== Protein content of mouse prefrontal cortex from wild-type and 5xFAD mice given chondroitinase ABC (1 to 562 of 6183) ==

Medial prefrontal cortex was collected from wild-type and 5xFAD mice after a local injection of chondroitinase ABC or of denatured enzyme as a control. The 5xFAD line carries human amyloid precursor protein and presenilin-1 mutations linked to familial Alzheimer's disease and develops amyloid-beta plaques early. Chondroitinase ABC digests chondroitin sulfate chains on extracellular matrix proteoglycans such as aggrecan, so it is used to remodel the brain's extracellular matrix. This page pools all of these animals to describe what cortical tissue contains overall.

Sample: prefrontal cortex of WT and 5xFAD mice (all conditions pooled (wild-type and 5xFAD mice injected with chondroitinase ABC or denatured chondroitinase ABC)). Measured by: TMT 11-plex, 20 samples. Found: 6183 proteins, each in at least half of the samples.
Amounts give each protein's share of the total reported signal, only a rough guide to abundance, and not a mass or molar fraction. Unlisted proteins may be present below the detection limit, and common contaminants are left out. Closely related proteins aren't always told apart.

Dync1h1 [Q9JHU4]: 0.6%; Sptbn1 [Q62261]: 0.46%; Atp5f1b [P56480]: 0.44%; Plec [Q9QXS1]: 0.39%; Calm2 [P0DP27]: 0.37%; Stxbp1 [O08599]: 0.35%; Atp1a3 [A0A0G2JGX4]: 0.33%; Cltc [Q68FD5]: 0.33%; Dpysl2 [O08553]: 0.31%; Ckb [Q04447]: 0.31%; Syn1 [O88935]: 0.3%; EG433182 [Q5FW97]: 0.29%; Map2 [A0A668KLC6]: 0.28%; Pkm [P52480]: 0.26%; Map1a [Q9QYR6]: 0.26%; Sptbn2 [Q68FG2]: 0.26%; Aldoa [Q5FWB7]: 0.25%; Atp6v1a [P50516]: 0.24%; Gm3839 [S4R1W1]: 0.24%; Atp6v1b2 [P62814]: 0.24%; Vdac1 [Q60932]: 0.24%.
Bsn [O88737]: 0.23%; Map1b [P14873]: 0.23%; Myo5a [D3YZ62]: 0.23%; Pgk1 [P09411]: 0.22%; Nsf [P46460]: 0.22%; Pclo [Q9QYX7]: 0.21%; Aco2 [Q99KI0]: 0.21%; Hk1 [Q3TJE3]: 0.21%; Atp2a2 [O55143]: 0.21%; Cnp [Q3TYV5]: 0.21%; Ywhaz [P63101]: 0.21%; Mdh2 [P08249]: 0.2%; Hspd1 [P63038]: 0.2%; Cntn1 [P12960]: 0.19%; Plcb1 [Q9Z1B3]: 0.19%; Eno2 [Q545V3]: 0.18%; Gnb2 [E9QKR0]: 0.18%; Fasn [P19096]: 0.17%; Ywhae [P62259]: 0.17%; Dmxl2 [Q8BPN8]: 0.17%; Ap2a1 [P17426]: 0.17%.
Ap2m1 [Q5FWI9]: 0.16%; Got2 [P05202]: 0.16%; Atp1a1 [Q8VDN2]: 0.16%; Vcp [Q01853]: 0.16%; Synj1 [Q8CHC4]: 0.15%; Uba1 [A0A1S6GWH5]: 0.15%; Map6 [Q7TSJ2]: 0.15%; Eef2 [P58252]: 0.15%; Hsp90aa1 [P07901]: 0.15%; Slc25a12 [Q8BH59]: 0.14%; Syne1 [A0A1L1STC6]: 0.14%; Stx1a [Q5D0A4]: 0.14%; Ap2b1 [Q5SWR1]: 0.14%; Epb41l1 [E9PV14]: 0.14%; Ryr2 [E9Q401]: 0.14%; Hspa4 [Q3U2G2]: 0.14%; Dld [O08749]: 0.13%; Pi4ka [E9Q3L2]: 0.13%; Gnao1 [P18872]: 0.13%; Rtn4 [Q99P72]: 0.13%; Fh [P97807]: 0.13%.
Gpd2 [Q64521]: 0.13%; Atp1a2 [Q6ZQ49]: 0.13%; Ap2a2 [P17427]: 0.13%; Gpi [P06745]: 0.13%; Ldhb [A0A6I8MX27]: 0.13%; Hspa9 [P38647]: 0.13%; Gls [D3Z7P3]: 0.13%; Plp1 [Q3UYM8]: 0.13%; Dst [S4R1P5]: 0.13%; Stip1 [Q60864]: 0.13%; Cacna2d1 [Q14BH8]: 0.12%; Myh10 [Q5SV64]: 0.12%; Syt1 [Q3TPT3]: 0.12%; Pgam1 [Q3U7Z6]: 0.12%; Acly [Q3V117]: 0.12%; Sucla2 [Q9Z2I9]: 0.12%; Atp5f1a [Q03265]: 0.12%; Pdhb [Q9D051]: 0.12%; Pfkm [P47857]: 0.12%; Nckap1 [A1L0U6]: 0.12%; Ckmt1 [Q545N7]: 0.12%.
Snap91 [E9QLK9]: 0.12%; Pygb [Q3V3U0]: 0.12%; Idh3a [A0A1L1STE6]: 0.12%; Itpr1 [P11881]: 0.12%; Hspa5 [P20029]: 0.12%; Gdi1 [P50396]: 0.11%; Atp6v0a1 [Q6NXX6]: 0.11%; Cand1 [Q6ZQ38]: 0.11%; Gprin1 [Q3UNH4]: 0.11%; Tpi1 [P17751]: 0.11%; Ndufs1 [Q3TIU7]: 0.11%; Got1 [P05201]: 0.11%; Tnr [Q8BYI9]: 0.11%; Slc25a3 [Q3THU8]: 0.11%; Npepps [Q11011]: 0.11%; Abat [P61922]: 0.11%; Idh3b [Q91VA7]: 0.11%; Vsnl1 [P62761]: 0.11%; Lrp1 [A0A0R4J0I9]: 0.11%; Aldoc [P05063]: 0.11%; Pdha1 [Q3UFJ3]: 0.11%.
Oxct1 [Q9D0K2]: 0.11%; Pfkp [Q9WUA3]: 0.11%; Ogdh [Q60597]: 0.11%; Sdha [Q8K2B3]: 0.11%; Bin1 [O08539]: 0.11%; Nefl [P08551]: 0.11%; Myo18a [E9QAX2]: 0.11%; Tkt [P40142]: 0.1%; Glud1 [P26443]: 0.1%; Camk2a [P11798]: 0.1%; Ckap5 [A2AGT5]: 0.1%; Ubr4 [A2AN08]: 0.1%; Hspa12a [Q8K0U4]: 0.1%; Sh3gl2 [Q62420]: 0.1%; Nbea [Q9EPN1]: 0.099%; Calr [B2MWM9]: 0.098%; Vdac2 [G3UX26]: 0.098%; Mdh1 [P14152]: 0.098%; Lrpprc [Q6PB66]: 0.097%; Stx1b [P61264]: 0.097%; Ppp3r1 [Q63810]: 0.096%.
Atp1b1 [Q3TV47]: 0.095%; Pacsin1 [Q61644]: 0.095%; Atp6v1e1 [P50518]: 0.094%; Uqcrc2 [Q9DB77]: 0.093%; Usp9x [Q4FE56]: 0.093%; Cs [Q9CZU6]: 0.093%; Aldh1l1 [Q8R0Y6]: 0.092%; Wdr1 [O88342]: 0.092%; Vcl [Q64727]: 0.091%; Tuba4a [A0A0A0MQA5]: 0.091%; Ncdn [Q9Z0E0]: 0.09%; Cct5 [P80316]: 0.09%; Ndufs2 [Q91WD5]: 0.09%; Myh9 [Q8VDD5]: 0.089%; Pdia3 [P27773]: 0.088%; Atp6v1h [Q8BVE3]: 0.087%; Dlat [Q8BMF4]: 0.087%; Amph [A0A668KM31]: 0.087%; Cct3 [Q3U4U6]: 0.087%; Sptb [Q3UGY4]: 0.087%; Atp6v1c1 [Q9Z1G3]: 0.087%.
Hspa4l [P48722]: 0.087%; Add2 [Q9QYB8]: 0.087%; Gda [Q548F2]: 0.086%; Ppia [Q3UAJ1]: 0.086%; Cox5a [P12787]: 0.086%; Cct2 [Q542X7]: 0.085%; Wdr7 [Q920I9]: 0.085%; Aak1 [Q3UHJ0]: 0.085%; Pcx [G5E8R3]: 0.084%; Psap [Q3U8C4]: 0.084%; Anxa6 [P14824]: 0.084%; Ptk2b [Q9QVP9]: 0.083%; Slc25a4 [Q8BVI9]: 0.083%; Ogdhl [B2RXT3]: 0.083%; Ptprz1 [B9EKR1]: 0.083%; Camk2b [P28652]: 0.083%; Tln1 [P26039]: 0.083%; Letm1 [Q9Z2I0]: 0.082%; Aars1 [Q8BGQ7]: 0.082%; Shank1 [D3YZU4]: 0.082%; Ppp2r1a [Q76MZ3]: 0.082%.
Aldh5a1 [Q8BWF0]: 0.082%; Prkcg [Q3UN66]: 0.082%; Atp5pd [Q9DCX2]: 0.082%; Slc25a22 [Q9D6M3]: 0.082%; Dlg4 [Q62108]: 0.081%; Napb [P28663]: 0.081%; Cox5b [P19536]: 0.081%; Vdac3 [Q5EBQ0]: 0.081%; Ap3d1 [O54774]: 0.08%; Hsph1 [Q61699]: 0.08%; Tomm70 [Q9CZW5]: 0.08%; Slc12a5 [A0A076FSX1]: 0.08%; Nf1 [Q04690]: 0.08%; Ddb1 [Q3U1J4]: 0.079%; Uqcrc1 [Q9CZ13]: 0.079%; Hsp90b1 [Q3UBU0]: 0.079%; Tf [Q921I1]: 0.079%; Atp2b1 [G5E829]: 0.079%; Ctnna2 [E0CXB9]: 0.077%; Eprs1 [Q8CGC7]: 0.077%; Cct8 [Q6A0F1]: 0.077%.
Ndufv1 [D3YUM1]: 0.077%; Baiap2 [Q3UKP6]: 0.077%; Vps35 [Q3TRJ1]: 0.077%; Eea1 [Q8BL66]: 0.076%; Usp5 [Q3U4W8]: 0.076%; Snca [O55042]: 0.075%; Hsp90ab1 [Q71LX8]: 0.075%; Nefm [P08553]: 0.075%; Ywhaq [P68254]: 0.075%; Fscn1 [Q61553]: 0.074%; Htt [G3X9H5]: 0.074%; Cap1 [P40124]: 0.074%; Gria2 [Q4LG64]: 0.074%; Tpp2 [Q3U4M7]: 0.074%; Syp [Q62277]: 0.074%; Prdx6 [Q6GT24]: 0.073%; Cfl1 [P18760]: 0.073%; Ncam2 [O35136]: 0.073%; Ipo5 [Q8BKC5]: 0.073%; Tln2 [A0A1L1SQ51]: 0.073%; Gfap [P03995]: 0.073%.
Ndufa10 [Q99LC3]: 0.072%; Gdi2 [Q3UPA3]: 0.071%; Sipa1l1 [Q8C0T5]: 0.071%; Pde2a [Q5PR72]: 0.071%; Cct7 [P80313]: 0.071%; Dclk1 [Q9JLM8]: 0.071%; Rtn3 [Q9ES97]: 0.071%; Hnrnpl [Q3UMT7]: 0.071%; Rock2 [P70336]: 0.071%; Acat1 [Q3TQP7]: 0.07%; Napg [Q9CWZ7]: 0.07%; Uqcrfs1 [Q9CR68]: 0.07%; Tubb4a [Q9D6F9]: 0.07%; Sbf1 [Q6ZPE2]: 0.07%; Ube2o [Q6ZPJ3]: 0.07%; Slc8a2 [Q8K596]: 0.07%; Tubb3 [Q9ERD7]: 0.07%; Srcin1 [B1AQX6]: 0.069%; Cndp2 [Q9D1A2]: 0.069%; Aldh2 [P47738]: 0.069%; Ap3b2 [Q9JME5]: 0.068%.
Pebp1 [Q5EBQ2]: 0.068%; Pdcd6ip [Q6ZPS9]: 0.068%; Dpysl4 [O35098]: 0.068%; Cct4 [P80315]: 0.068%; Vapa [Q9WV55]: 0.068%; Coro1a [Q3T9L1]: 0.068%; Ank2 [S4R2R5]: 0.067%; Mapt [A2A5Y6]: 0.067%; Tcp1 [P11983]: 0.067%; Sv2a [Q9JIS5]: 0.067%; Gnb1 [Q3U1B1]: 0.067%; Me1 [P06801]: 0.067%; Syn2 [Q64332]: 0.067%; Yars1 [Q91WQ3]: 0.066%; Sirt2 [Q8VDQ8]: 0.066%; Hnrnpa2b1 [O88569]: 0.066%; Hadha [Q8BMS1]: 0.066%; Ca2 [P00920]: 0.066%; Camkv [A0A0A6YW88]: 0.066%; Ahnak [E9Q616]: 0.066%; Kif21a [E9Q0J5]: 0.065%.
Hpcal4 [Q8BGZ1]: 0.065%; Vps13c [Q8BX70]: 0.065%; Tufm [Q8BFR5]: 0.065%; Pgm2l1 [Q8CAA7]: 0.065%; Dhx9 [E9QNN1]: 0.065%; Snap25 [P60879]: 0.065%; Kpnb1 [Q3TFE8]: 0.065%; Cntnap1 [O54991]: 0.064%; Prkce [P16054]: 0.064%; Septin3 [A0A2R8W6V9]: 0.063%; Ctnnb1 [Q02248]: 0.063%; Arpc2 [Q9CVB6]: 0.063%; Actn2 [Q9JI91]: 0.063%; Prkar2b [P31324]: 0.063%; Mapk1 [P63085]: 0.063%; Rab3a [Q0PD63]: 0.062%; Tagln3 [Q9R1Q8]: 0.062%; Ogt [Q8CGY8]: 0.062%; Ank3 [W6PPR4]: 0.062%; Canx [Q3TXE5]: 0.062%; Dstn [Q9R0P5]: 0.061%.
Cycs [P62897]: 0.061%; Rph3a [Q768S5]: 0.061%; Hnrnpul2 [Q00PI9]: 0.061%; Usp7 [E9PXY8]: 0.061%; Acsl6 [Q5F2D0]: 0.061%; Ndufa9 [A0A0R3P9C8]: 0.061%; Slc25a11 [Q5SX53]: 0.06%; Gphn [A0JNY3]: 0.06%; Ywhah [P68510]: 0.06%; Dpp10 [E9QN98]: 0.06%; Iars2 [Q8BIJ6]: 0.06%; L1cam [A2AFG8]: 0.06%; Ppp3ca [P63328]: 0.06%; Tubb5 [P99024]: 0.06%; Actr3 [Q3TGW0]: 0.06%; Vars [Q7TPT7]: 0.06%; Prep [Q9QUR6]: 0.059%; Lmnb1 [P14733]: 0.059%; Xpo1 [Q6P5F9]: 0.059%; Hectd4 [E9Q2E4]: 0.059%; Basp1 [Q91XV3]: 0.059%.
Psmd1 [Q3TXS7]: 0.059%; Erc2 [Q3UHT7]: 0.059%; Copa [Q8CIE6]: 0.059%; Ola1 [Q3TJF2]: 0.059%; Cit [P49025]: 0.059%; Idh1 [O88844]: 0.059%; Gpd1 [P13707]: 0.059%; Itsn1 [E9Q0N0]: 0.058%; Dync1li1 [Q8R1Q8]: 0.058%; Etl4 [D3Z781]: 0.058%; Icam5 [Q60625]: 0.058%; Lgi1 [Q9JIA1]: 0.058%; Eps15l1 [Q60902]: 0.058%; Alcam [E9Q3Q6]: 0.058%; Atp5pb [Q3TJD4]: 0.058%; Pfn1 [Q5SX50]: 0.057%; Ppfia3 [P60469]: 0.057%; Synpo [Q3U336]: 0.057%; Pygm [Q9WUB3]: 0.057%; Psmd2 [Q3TWL6]: 0.057%; Opa1 [P58281]: 0.057%.
Dlg3 [Q80TH1]: 0.057%; Lonp1 [Q8CGK3]: 0.056%; Actr2 [Q5SW83]: 0.056%; Pgm1 [Q66JR7]: 0.056%; Eif3a [P23116]: 0.056%; Caskin1 [B7ZNJ3]: 0.056%; Arhgdia [Q99PT1]: 0.056%; Matr3 [Q6ZQ61]: 0.056%; Prkcb [P68404]: 0.056%; Rasal1 [Q9Z268]: 0.056%; Atp5po [Q9DB20]: 0.056%; Grm3 [Q9QYS2]: 0.056%; Rab3gap2 [A0A0A6YWM5]: 0.056%; Hspg2 [B1B0C7]: 0.055%; Thop1 [A0A0R4IZY0]: 0.055%; Crmp1 [Q6P1J1]: 0.055%; Sptbn4 [E9PX29]: 0.055%; Kinesin-like protein (Q3TY51): 0.055%; Shank3 [Q4ACU6]: 0.055%; Lsamp [Q3TYE5]: 0.054%; Relch [E9QM90]: 0.054%.
Rps3 [Q9CZP6]: 0.054%; Ddah1 [Q9CWS0]: 0.054%; Dnm3 [E9QLL2]: 0.054%; Dpp6 [Q5U4C2]: 0.054%; Dctn1 [E9Q3M3]: 0.054%; Mpp2 [Q9WV34]: 0.054%; Rab7 [Q4FJQ0]: 0.054%; Ugp2 [Q91ZJ5]: 0.054%; Cadps [Q80TJ1]: 0.054%; Atp2b4 [H2BL43]: 0.054%; Arhgef2 [H3BJU7]: 0.053%; Prdx5 [P99029]: 0.053%; Ehd3 [Q9QXY6]: 0.053%; Ndrg2 [Q9QYG0]: 0.053%; Mtor [Q9JLN9]: 0.053%; Prpf8 [Q99PV0]: 0.053%; Ctnnd2 [O35927]: 0.053%; Ddx1 [Q91VR5]: 0.053%; Atp6v0d1 [P51863]: 0.053%; Acsbg1 [Q99PU5]: 0.053%; Dpysl5 [Q9EQF6]: 0.053%.
Eef1g [Q9D8N0]: 0.052%; Tppp [Q3URG1]: 0.052%; Dars1 [Q922B2]: 0.052%; Idh3g [Q3TGZ3]: 0.052%; Sorbs2 [Q3UTJ2]: 0.052%; Glg1 [F8WHM5]: 0.052%; Qdpr [Q8BVI4]: 0.052%; Hyou1 [Q9JKR6]: 0.052%; Psmd3 [Q3ULJ5]: 0.052%; Rnh1 [A0A1B0GSG5]: 0.052%; Suclg1 [Q9WUM5]: 0.052%; Ppa1 [Q4FK49]: 0.051%; Huwe1 [Q7TMY8]: 0.051%; aco1 [Q8VDC3]: 0.051%; Agl [F8VPN4]: 0.051%; Rapgef2 [A0A0A6YWG7]: 0.051%; Rpl4 [Q9D8E6]: 0.051%; Dlg2 [Q91XM9]: 0.051%; Lrrc7 [A0A0G2JDT9]: 0.051%; Hnrnpk [Q3TUA1]: 0.051%; Ngef [Q8CHT1]: 0.051%.
Ina [P46660]: 0.051%; Sfpq [Q8VIJ6]: 0.05%; Nnt [Q61941]: 0.05%; Plxna4 [Q80UG2]: 0.05%; Phyhip [Q8K0S0]: 0.05%; Dpysl3 [E9PWE8]: 0.05%; Rtcb [Q99LF4]: 0.05%; Efhd2 [Q8C845]: 0.05%; Rufy3 [Q9D394]: 0.05%; Dbn1 [Q9QXS6]: 0.05%; Psmc2 [Q8BVQ9]: 0.05%; Plxna1 [P70206]: 0.049%; Crym [Q3UPX0]: 0.049%; Ncald [Q91X97]: 0.049%; Igsf8 [G3UYZ1]: 0.049%; Gad1 [Q548L6]: 0.049%; Sec31a [Q3UPL0]: 0.049%; Kcnab2 [P62482]: 0.049%; Prdx1 [P35700]: 0.049%; Rplp0 [Q5M8R8]: 0.049%; Kalrn [A2CG49]: 0.049%.
Epb41l2 [O70318]: 0.049%; Cul3 [Q9JLV5]: 0.049%; Cul5 [Q9D5V5]: 0.049%; Afg3l2 [Q8JZQ2]: 0.049%; Lta4h [P24527]: 0.049%; Ppme1 [Q8BVQ5]: 0.049%; Cox4i1 [P19783]: 0.049%; Aldh6a1 [Q9EQ20]: 0.049%; Pitpnm2 [E9PYJ7]: 0.048%; Adam22 [Q9R1V6]: 0.048%; Dnajc6 [Q80TZ3]: 0.048%; Uggt1 [Q6P5E4]: 0.048%; Abr [Q5SSL4]: 0.048%; Mthfd1 [Q3TW74]: 0.048%; Dctn2 [Q3TPZ5]: 0.048%; Snrnp200 [Q6P4T2]: 0.048%; Ncl [Q8CD23]: 0.048%; Slc25a5 [P51881]: 0.048%; Pitpna [P53810]: 0.047%; Grin1 [A2AI21]: 0.047%; Napa [Q9DB05]: 0.047%.
Farsb [Q3TG12]: 0.047%; Nptn [P97300]: 0.047%; Uso1 [Q9Z1Z0]: 0.047%; Arpc1a [Q9R0Q6]: 0.047%; Hnrnpm [Q3THB3]: 0.047%; Calb1 [P12658]: 0.047%; Samm50 [Q8BGH2]: 0.047%; Etfa [Q99LC5]: 0.047%; Rtn1 [Q4FJL2]: 0.046%; Ctsd [Q8C243]: 0.046%; Vps13a [Q5H8C4]: 0.046%; Rab1a [Q6ZPF0]: 0.046%; Ppp5c [Q60676]: 0.046%; Palm [Q9Z0P4]: 0.046%; Hadhb [Q99JY0]: 0.046%; Phb2 [O35129]: 0.046%; Scn2a [B1AWN6]: 0.046%; Sdhb [Q9CQA3]: 0.046%; Hdlbp [Q8VDJ3]: 0.046%; Lap3 [Q9CPY7]: 0.046%; Gart [Q64737]: 0.045%.
Rps2 [Q3TXS9]: 0.045%; Capza2 [Q5DQJ3]: 0.045%; Ddx5 [Q5U222]: 0.045%; Ak1 [Q9R0Y5]: 0.045%; Slc1a3 [Q543U3]: 0.045%; Psat1 [Q543K5]: 0.045%; Scrn1 [Q9CZC8]: 0.045%; Rars1 [Q9D0I9]: 0.045%; Park7 [Q99LX0]: 0.045%; Ipo7 [Q9EPL8]: 0.045%; Nrxn1 [Q9CS84]: 0.045%; Ndufa7 [Q9Z1P6]: 0.045%; Prkar2a [Q8K1M3]: 0.045%; Cse1l [Q9ERK4]: 0.045%; Wdfy3 [A0A1D5RLV7]: 0.045%; Rab3c [Q542T7]: 0.044%; Dlgap3 [B1AS06]: 0.044%; Ndufb7 [Q9CR61]: 0.044%; Por [P37040]: 0.044%; Unc13a [Q4KUS2]: 0.044%; Trio [Q0KL02]: 0.044%.
Slc3a2 [Q3TN39]: 0.044%; Gnaz [O70443]: 0.044%; Clip2 [Q9Z0H8]: 0.044%; Rapgef4 [Q571A8]: 0.044%; Flot1 [O08917]: 0.044%; Maoa [Q3TPD9]: 0.044%; Maob [Q8BW75]: 0.043%; Cnksr2 [Q80YA9]: 0.043%; Itpka [Q8R071]: 0.043%; Lancl2 [F6RJV6]: 0.043%; Acaa2 [Q8BWT1]: 0.043%; Mprip [Q5SWZ5]: 0.043%; Myo1d [Q5SYD0]: 0.043%; Snap47 [Q8R570]: 0.043%; Gmps [B2RRH9]: 0.043%; Akr1b3 [Q3TCL2]: 0.043%; Pls3 [B1AX58]: 0.043%; Taldo1 [Q93092]: 0.043%; Ptprs [B0V2N1]: 0.043%; Echs1 [Q8BH95]: 0.043%; Rpl3 [Q3UB67]: 0.043%.
Git1 [Q68FF6]: 0.043%; Gars1 [Q9CZD3]: 0.043%; Lars1 [Q8BMJ2]: 0.043%; Agap2 [Q3UHD9]: 0.043%; Slc4a4 [E9Q8N8]: 0.043%; Pafah1b1 [Q5SW18]: 0.043%; Ttc7b [A0A1Y7VL44]: 0.043%; Mical3 [A0A5F8MPF3]: 0.043%; Farp1 [F8VPU2]: 0.043%; Pfkl [P12382]: 0.043%; Ap1b1 [O35643]: 0.042%; Ahcy [Q3TF14]: 0.042%; Sv2b [Q8BG39]: 0.042%; Cpe [Q00493]: 0.042%; C3 [P01027]: 0.042%; Tmod2 [Q9JKK7]: 0.042%; Ap1g1 [Q8CBB7]: 0.042%; Rpl5 [P47962]: 0.042%; Pccb [Q99MN9]: 0.042%; Kif2a [E0CZ72]: 0.042%; Dpp3 [Q99KK7]: 0.042%.
Wars1 [Q4FJZ4]: 0.042%; Anxa5 [P48036]: 0.042%; Ndufa13 [Q9ERS2]: 0.042%; Exoc7 [O35250]: 0.042%; Eef1b [O70251]: 0.042%; Gcn1 [E9PVA8]: 0.042%; Lamb2 [Q61292]: 0.042%; Ecpas [Q6PDI5]: 0.041%; Cars1 [Q9ER72]: 0.041%; Me3 [Q8BMF3]: 0.041%; Atic [Q9CWJ9]: 0.041%; Eif4g3 [A0A0N4SVL0]: 0.041%; Psmc5 [A0A1S6GWH1]: 0.041%; Capn2 [Q3U3A8]: 0.041%; Nrcam [A0A1W2P7Y9]: 0.041%; Atl1 [Q8BH66]: 0.041%; Akr1a1 [Q80XJ7]: 0.041%; Dmtn [Q9WV69]: 0.041%; Glod4 [Q9CPV4]: 0.041%; Lmna [P48678]: 0.041%; Hexb [P20060]: 0.041%.
Gstm5 [P48774]: 0.041%; Gapvd1 [Q6PAR5]: 0.041%; Glul [P15105]: 0.041%; Tfrc [Q62351]: 0.041%; Nipsnap2 [Q3TD78]: 0.041%; Pcca [Q3UGC8]: 0.041%; Pacs1 [Q8K212]: 0.04%; Syncrip [Q7TMK9]: 0.04%; Ptpn11 [P35235]: 0.04%; Adh5 [P28474]: 0.04%; Tnks1bp1 [P58871]: 0.04%; Asrgl1 [Q8C0M9]: 0.04%; Ndufv2 [Q9D6J6]: 0.04%; Cdc42bpb [Q7TT50]: 0.04%; Prdx2 [Q61171]: 0.04%; Ass1 [P16460]: 0.04%; Flnb [Q80X90]: 0.04%; Sf3b1 [G5E866]: 0.04%; Acot7 [E9PYH2]: 0.04%; Ak3 [Q9WTP7]: 0.04%; Tjp1 [P39447]: 0.04%.
Ahcyl1 [Q80SW1]: 0.04%; Idh2 [P54071]: 0.04%; Ndufs3 [Q9DCT2]: 0.04%; Pdia4 [A0A0R4J0Z1]: 0.04%; Ncan [A0A0R4IZX5]: 0.04%; Rabep1 [O35551]: 0.04%; Ssb [P32067]: 0.04%; Acaca [Q5SWU9]: 0.039%; Paics [Q9DCL9]: 0.039%; Cyb5r3 [Q9DCN2]: 0.039%; Adcy9 [P51830]: 0.039%; Aifm1 [B1AU25]: 0.039%; Ppp1r9a [H3BL28]: 0.039%; Arhgap35 [B2RTN5]: 0.039%; Exoc4 [O35382]: 0.039%; Blmh [Q8R016]: 0.039%.

Neuronal and synaptic proteins lead the list, among them synapsin-1, syntaxin-binding protein 1, bassoon, piccolo and the neuron-specific sodium pump subunit alpha-3, along with cytoskeletal proteins such as dynein heavy chain, spectrins and MAP2. Glycolytic and mitochondrial energy enzymes are also prominent, and the myelin enzyme CNPase reflects the white matter in the dissection. The values are each protein's share of the total signal, not absolute amounts.